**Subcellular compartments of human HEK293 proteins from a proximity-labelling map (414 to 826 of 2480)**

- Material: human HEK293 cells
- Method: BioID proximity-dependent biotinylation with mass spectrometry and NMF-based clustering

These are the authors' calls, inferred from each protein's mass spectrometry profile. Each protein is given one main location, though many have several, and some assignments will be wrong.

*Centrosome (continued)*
- IFFO2
- IFT172	annotated in UniProt as cell projection and cilium
- IFT57
- IFT74
- IFT81
- IQCC
- KANK1
- KIAA0586
- KIAA0753
- KIAA1328
- KIAA1671
- KIF3A
- KIF7
- KIZ
- KNL1
- KPNB1
- LATS1
- LATS2
- LCA5
- LONP2	annotated in UniProt as peroxisome
- LRRCC1
- LZTS3
- MAGED1
- MCC
- MED29	annotated in UniProt as nucleus
- MED4	annotated in UniProt as nucleus
- MIB1
- MIB2
- MIIP
- MIS18BP1	annotated in UniProt as nucleus and chromosome
- MOB1B
- MPDZ	annotated in UniProt as cell membrane and apical cell membrane
- MPHOSPH9
- MTMR4
- MYO5C
- N4BP2
- NCKAP5L
- NCOR2	annotated in UniProt as nucleus
- NDEL1
- NEDD1
- NEURL4
- NIN
- NUDT12
- NUF2	annotated in UniProt as nucleus and chromosome
- NUP214	annotated in UniProt as nucleus and nuclear pore complex
- NUP88	annotated in UniProt as nucleus and nuclear pore complex
- NYNRIN	annotated in UniProt as membrane
- OBI1	annotated in UniProt as chromosome
- ODF2
- ODF2L
- OFD1
- OSBPL1A	annotated in UniProt as late endosome
- PALB2	annotated in UniProt as nucleus
- PAN3
- PCM1
- PCNT
- PDZRN3
- PHF21A	annotated in UniProt as nucleus
- PHYH	annotated in UniProt as peroxisome
- PIBF1
- PLEC
- PLEKHG1
- PLEKHH2
- POC1B
- PRAG1
- PROSER1
- PROSER3
- PSMC2
- RANBP2	annotated in UniProt as nucleus and nuclear pore complex
- RGPD1
- RGPD5
- RGPD8
- RNF214
- RPGRIP1L
- RTTN
- RUSC2
- SAMD4B
- SASS6
- SCLT1
- SEPTIN5
- SFI1
- SHKBP1	annotated in UniProt as lysosome
- SHROOM3
- SIPA1L1
- SIPA1L2
- SIPA1L3	annotated in UniProt as apical cell membrane
- SMG7
- SORBS2
- SPATA2
- SPATA24
- SPC25	annotated in UniProt as nucleus and chromosome
- SPICE1
- SRGAP1
- SSX2IP
- STIL
- STXBP4
- SYNGAP1
- SYNM
- TAB2
- TANC2	annotated in UniProt as cell projection and dendritic spine
- TARBP1
- TBC1D31
- TBK1
- TBKBP1
- TCHP
- TEDC1
- TENT4A
- TEX9
- THOC7
- TNIP1
- TNIP2
- TNKS
- TNRC6A
- TNRC6B
- TNRC6C
- TNS3	annotated in UniProt as cell junction and focal adhesion
- TOGARAM1
- TP53
- TRAF3IP1
- TRIM37
- TRIOBP
- TRO
- TTC3
- TTK
- TTLL5
- TXLNA
- TXLNG
- TYSND1	annotated in UniProt as peroxisome
- UNK
- USP53	annotated in UniProt as cell junction and tight junction
- USP54
- VAV2
- WDCP
- WDR90
- WRAP73
- WWC1
- YEATS2	annotated in UniProt as nucleus
- ZCCHC14
- ZCCHC2
- ZWINT	annotated in UniProt as nucleus and chromosome

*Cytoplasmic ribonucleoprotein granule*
- ABCF3
- ALG13	annotated in UniProt as endoplasmic reticulum
- ANKHD1
- ANKRD17
- ASCC2
- ASCC3
- ATXN2
- ATXN2L
- BAG6
- BYSL
- CAPRIN1
- CCDC124
- CCDC43
- CDV3
- CNOT1
- CNOT2
- CNOT3
- CPEB4
- CSDE1
- CTIF
- CUEDC2
- DCAF13
- DDX3X
- DHX29
- DHX57
- DNAJC21
- EIF2A
- EIF3A
- EIF3C
- EIF3G
- EIF3L
- EIF4B
- EIF4E2
- EIF4G2
- EIF4H
- EIF5B
- FAM120A
- FAM120C
- FKBP3
- FMR1
- FUBP3
- FXR1
- FXR2
- G3BP1
- G3BP2
- GAR1
- GCN1
- GIGYF2
- GKAP1	annotated in UniProt as Golgi
- GPBP1
- GPBP1L1
- HABP4
- HBS1L
- HDLBP
- HELZ
- IBTK
- IGF2BP1
- IGF2BP2
- IGF2BP3
- LARP1
- LARP1B
- LARP4
- LARP4B
- LSM12
- LSM14A
- LSM14B
- LTV1
- MAP3K20
- MKRN2
- MYLK
- NAP1L1
- NAP1L4
- NFX1
- NOL7
- NUFIP2
- OLA1
- OTUD4
- PA2G4
- PABPC1
- PABPC4
- PCBP2
- PRRC2A
- PRRC2B
- PRRC2C
- PSMD1
- PUM1
- PUM2
- PYM1
- R3HDM1
- R3HDM2
- RBM47
- RBMS1
- RC3H1
- RC3H2
- RIOK1
- RIOK3
- RNF10
- RPL23A
- RPS10
- RPS19BP1
- RPS20
- RPS3
- RPS3A
- SCAPER
- SECISBP2
- SERBP1
- SLBP
- SND1
- SPATS2
- SPATS2L
- SRPK1
- STAU1
- STAU2
- STRAP
- SYNCRIP
- TDRD3
- TOP3B
- TRIM56
- TRIP4
- TSNAX
- TUT4
- TUT7
- UBAP2
- UBAP2L
- UPF1
- USP10
- USP16
- WDR46
- WIPI1
- XRN1
- YBX1
- YTHDC2
- YTHDF1
- YTHDF2
- YTHDF3
- ZC3H15
- ZC3H7A
- ZC3H7B
- ZCCHC3
- ZNF598

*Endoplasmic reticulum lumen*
- ABHD12
- ADPGK	annotated in UniProt as secreted
- ANXA6	annotated in UniProt as cytoplasm and melanosome
- APMAP
- APP
- ASPH
- ATP5PO	annotated in UniProt as mitochondrion
- B3GLCT
- B4GALT3	annotated in UniProt as Golgi
- B4GAT1	annotated in UniProt as Golgi
- BPNT2	annotated in UniProt as Golgi
- CALR
- CALU
- CANX
- CCDC134
- CHID1	annotated in UniProt as secreted and lysosome
- CLPTM1L
- CNPY2
- CNPY3
- COCH	annotated in UniProt as secreted and extracellular space
- COL14A1	annotated in UniProt as secreted and extracellular space
- COL18A1	annotated in UniProt as secreted and extracellular space
- COL6A1	annotated in UniProt as secreted and extracellular space
- COLGALT1
- CPVL
- CTSA	annotated in UniProt as lysosome
- CTSD	annotated in UniProt as lysosome and melanosome
- DDOST
- DNAJB11
- DNAJB12
- DNAJC10
- DNAJC3
- EMC1
- ENPP1	annotated in UniProt as cell membrane and basolateral cell membrane
- ERAP1
- ERAP2
- ERLIN1
- ERLIN2
- ERO1A
- ERO1B
- ERP29
- ERP44
- FBN2	annotated in UniProt as secreted and extracellular space
- FKBP10
- FKBP14
- FKBP2
- FOXRED2
- FREM2	annotated in UniProt as cell membrane
- GALNT14	annotated in UniProt as Golgi
- GANAB
- GBA1	annotated in UniProt as lysosome
- GGH	annotated in UniProt as secreted and extracellular space
- GLA	annotated in UniProt as lysosome
- GLG1	annotated in UniProt as Golgi and cytoplasm
- GPX8
- GRAMD1A
- GUSB	annotated in UniProt as lysosome
- GXYLT1
- HSP90B1
- HSPA13
- HSPA5
- HYOU1
- IKBIP
- LAMB1	annotated in UniProt as secreted and extracellular space
- LAMC1	annotated in UniProt as secreted and extracellular space
- LGALS3BP	annotated in UniProt as secreted and extracellular space
- LMAN2
- LRPAP1
- LUC7L2	annotated in UniProt as nucleus and nucleoplasm
- MAGT1
- MANF
- MBTPS1
- MESD
- MIA2
- MIA3
- MINPP1
- MLEC
- MOGS
- MOXD1
- MYDGF
- NCLN
- NCSTN
- NENF
- NOMO1
- NOMO2
- NRP1	annotated in UniProt as secreted and mitochondrion
- NUCB1	annotated in UniProt as Golgi and cytoplasm
- NUCB2
- NUP210
- OS9
- P3H1
- P3H3
- P4HA1
- P4HA2
- P4HB
- PCSK6
- PCYOX1	annotated in UniProt as lysosome
- PCYOX1L	annotated in UniProt as secreted
- PDIA3
- PDIA4
- PDIA5
- PDIA6
- PIGG
- PIGK
- PIGN
- PIGO
- PIGS
- PIGT
- PLBD2	annotated in UniProt as lysosome
- PLOD1
- PLOD2
- PLOD3
- POFUT1
- POFUT2
- POGLUT1
- POGLUT2
- POGLUT3
- PON2
- PPIB
- PPIC	annotated in UniProt as cytoplasm
- PRDX4
- PRKCSH
- PTPRK	annotated in UniProt as cell junction and adherens junction
- PXDN
- RCN1
- RCN2
- RPN1
- RPN2
- SDF2	annotated in UniProt as secreted
- SDF2L1
- SDF4	annotated in UniProt as Golgi and cytoplasm
- SEC11A
- SEL1L